# Danio rerio Myosin-binding protein Ha (mybpha) [Q6GMJ2]

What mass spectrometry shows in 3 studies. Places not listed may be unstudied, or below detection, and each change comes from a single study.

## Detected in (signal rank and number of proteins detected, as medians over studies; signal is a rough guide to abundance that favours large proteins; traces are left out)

larval trunk; rank 330 of 5700 (1 study)
atrium; rank 2300 of 5300 (1 study)
embryo; rank 3600 of 7700 (1 study)